# Homo sapiens INAVA (Innate immunity activator protein)

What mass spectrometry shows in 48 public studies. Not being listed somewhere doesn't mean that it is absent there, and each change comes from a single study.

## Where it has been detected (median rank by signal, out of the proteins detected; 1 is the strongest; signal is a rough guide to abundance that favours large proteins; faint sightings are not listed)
- skeletal muscle; no. 2300 of 5100 (1 study)
- AsPC-1 cells; no. 2800 of 6700 (1 study)
- AGS cells; no. 2700 of 6400 (2 studies, 2000 to 3400)
- VL-17A cells; no. 3400 of 6100 (1 study)
- Calu-3 cells (Homo sapiens with Severe acute respiratory syndrome coronavirus 2); no. 4000 of 7500 (2 studies, 3800 to 4300)
- colorectal cancer organoids; no. 3800 of 6200 (1 study)
- MM.1S cells; no. 4000 of 6200 (2 studies, 3600 to 4300)
- DLD-1 cells; no. 4600 of 8100 (2 studies, 3500 to 5700)
- induced hepatocytes; no. 4000 of 5900 (1 study)
- HaCaT cells (Homo sapiens with Human alphaherpesvirus 1); no. 4000 of 5800 (1 study)
- PC-3 cells; no. 5000 of 9000 (1 study)
- transplanted colon organoids; no. 4400 of 6700 (1 study)
- A549 cells; no. 5000 of 8300 (2 studies, 3600 to 6300)
- KM12 cells; no. 4500 of 6700 (1 study)
- HaCaT cells; no. 5100 of 7700 (2 studies, 3800 to 6300)
- colon organoids; no. 5000 of 7500 (1 study)
- HT-29 cells; no. 5800 of 9400 (2 studies, 5200 to 6500)
- MCF7 and T47D cells; no. 5200 of 7400 (1 study)
- Merkel cell carcinoma xenograft tumor (Homo sapiens with Mus musculus); no. 6200 of 11000 (1 study)
- A549 cells (Homo sapiens with Influenza A virus); no. 5800 of 8600 (1 study)
- Huh7 cells; no. 6600 of 11000 (1 study)
- trophectoderm-like cells; no. 6000 of 8600 (1 study)
- LS180 cells; no. 6800 of 11000 (1 study)
- kidney tubular epithelial cells; no. 6400 of 9200 (1 study)
- MDA-MB-468 cells; no. 6900 of 11000 (1 study)
- iPSC-derived cardiomyocytes; no. 7300 of 11000 (1 study)

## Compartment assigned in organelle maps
- cytosol; NCI-H2009 cells

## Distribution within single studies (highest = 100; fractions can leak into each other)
- stomach cancer cell lines 100, endometrium cancer cell lines 93, upper aerodigestive tract cancer cell lines 89, pancreas cancer cell lines 78, down to pleura cancer cell lines 12
- HCC1187 cells 100, HCC70 cells 74, HCC1954 cells 70, SK-BR-3 cells 69, down to LCC2 cells 29
- SUM149PT cells 100, CAL-51 cells 73, T47D cells 45, BT-20 cells 44, down to MDA-MB-157 cells 28
- HCC1937 cells 100, SUM185PE cells 86, MDA-MB-468 cells 85, MDA-MB-453 cells 42, down to HCC2157 cells 28
- KOPN-8 cells 100, COG-LL-356h cells 75, LC4-1 cells 36, MHH-CALL-2 cells 33, down to PEER cells 17
- AsPC-1 cells 100, HPAC cells 26, Panc 10.05 cells 2, SW1990 cells 1

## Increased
- colorectal cancer patient-derived organoid cells expanded in culture | interferon gamma (600 ng/ml, 48 h) vs DMSO vehicle control | 2.6x (n=3)
- cultured human cells (FamB set) | Torin plus ATR inhibitor vs Torin alone | 1.5x (n=4)
- human Ff-I01 iPSCs differentiated into hepatocyte-like cells in 2D culture | day 17 of differentiation vs day 0 iPSCs | 2.2x (n=2)
- human SW1222 colorectal cancer cells | hypoxia vs normoxia, both at pH 6.4 | 2x (n=3)
- human SW1222 colorectal cancer cells | acidic pH 6.4 vs pH 7.4, both in hypoxia | 2x (n=3)
- human THP-1 monocytic cells | 40 nM bis-HTE-dd-cGAMP for 18 h vs untreated | 1.8x (n=4)

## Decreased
- human A375 melanoma cells | vemurafenib (24 h) vs untreated | quantified only in untreated (n=3)
- human A549-ACE2 cells | SARS-CoV-2 infection (24 h) vs uninfected | 1.6x (n=2)
- human Calu-3 cells | SARS-CoV-2 infection (24 h) vs mock | 2.2x (n=3)
- human DLD-1 colorectal cancer cells | WEHI-092 (10 µM, 6 h) vs DMSO | 1.7x (n=5)
- human DLD-1 colorectal adenocarcinoma cells | WEHI-092 (6 h) vs DMSO | 1.7x (n=5)
- human Huh7 hepatoma cells | MERS-CoV infection (24 h) vs mock | 1.3x (n=3)
- human iPSC-derived cells carrying doxycycline-inducible NGN2, cultured feeder-free | day 7 of neuronal induction vs undifferentiated iPSCs | quantified only in iPSC (n=3)
- human iPSC-derived cells carrying doxycycline-inducible NGN2, cultured feeder-free | day 14 of neuronal induction vs undifferentiated iPSCs | quantified only in iPSC (n=3)
- early-stage non-small cell lung cancer tumours | large cell neuroendocrine carcinoma vs adenocarcinoma | 1.7x (n=10)
- human MM1.S multiple myeloma cells | dexamethasone vs solvent control | 1.7x (n=4)
- human MM1.S multiple myeloma cells | dexamethasone plus spironolactone 10 µM vs solvent control | 2.4x (n=4)
- human NCI-H1944 lung adenocarcinoma cells | IFN-γ (24 h) vs no IFN-γ, both with negative control siRNA | 1.6x (n=3)
- human NCI-H1944 lung adenocarcinoma cells | IFN-γ (48 h) vs no IFN-γ, both with negative control siRNA | 1.8x (n=3)
- human NCI-H1944 lung adenocarcinoma cells | IFN-γ (24 h) vs no IFN-γ, both with PTP4A1 siRNA | 1.4x (n=3)
- human RWPE-1 benign prostate epithelial cells | KSFM vs MEM culture medium in RWPE-1 cells | 1.7x (n=3)

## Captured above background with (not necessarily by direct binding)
- GFP-Trap pull-downs from human HEK293 cells overexpressing EGFP-tagged constructs | EGFP-MAST1 truncation mast27 pull-down vs EGFP alone | quantified only in MAST1 trunc 27 (n=3)
- GFP-Trap pull-downs from human HEK293 cells overexpressing EGFP-tagged constructs | EGFP-MAST1 truncation mast116 pull-down vs EGFP alone | quantified only in MAST1 trunc 116 (n=3)
- GFP-Trap pull-downs from human HEK293 cells overexpressing EGFP-tagged constructs | EGFP-MAST1 truncation mast168 pull-down vs EGFP alone | quantified only in MAST1 trunc 168 (n=3)
- streptavidin pull-downs of biotinylated proteins from human HEK293 T-REx cells expressing miniTurboID-V5 | PRICKLE2 miniTurboID vs miniTurboID alone | quantified only in PRICKLE2 bait (n=5)
- streptavidin pull-downs of biotinylated proteins from human HEK293 T-REx cells expressing miniTurboID-V5 | PRICKLE3 miniTurboID vs miniTurboID alone | quantified only in PRICKLE3 bait (n=5)
- streptavidin pull-downs from human RPMI8226 cells expressing TurboID-CSN5 | TurboID-CSN5 with biotin vs without biotin | 2.4x (n=3)

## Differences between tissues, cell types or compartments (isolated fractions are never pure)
- Homo sapiens A549 cells | late vs early endosomes, infected without amphotericin B | 2.1x lower (n=3)

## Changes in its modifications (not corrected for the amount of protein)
- S246 phosphorylation (Q3KP66): human DLD-1 cells | 10% serum (10 min) vs untreated | 2.6x higher (n=4)
- S246 phosphorylation (Q3KP66): human HaCaT cells | 10% serum (10 min) vs untreated | 4.6x higher (n=4)
- S246 phosphorylation (Q3KP66): human ML-1 cells | 10% serum (10 min) vs untreated | 2.8x higher (n=4)
- S340 phosphorylation (Q3KP66): human DLD-1 cells | 10% serum (10 min) vs untreated | 58x higher (n=4)
- S340 phosphorylation (Q3KP66): human HaCaT cells | 10% serum (10 min) vs untreated | 33x higher (n=4)
- S605 phosphorylation (Q3KP66): human NCI-H358 lung cancer cells | MRTX1257 (72 h) vs DMSO | 1.5x lower (n=4)
- S605 phosphorylation (Q3KP66): human SW837 colorectal cancer cells | MRTX1257 (24 h) vs DMSO | 1.5x higher (n=4)
- S616 phosphorylation (Q3KP66): human DLD-1 cells | 10% serum (10 min) vs untreated | 3.2x higher (n=4)
- T386 phosphorylation (Q3KP66): human NCI-H358 lung cancer cells | MRTX1257 (72 h) vs DMSO | 1.4x lower (n=4)
- T386 phosphorylation (Q3KP66): human SW837 colorectal cancer cells | MRTX1257 (24 h) vs DMSO | 1.4x higher (n=4)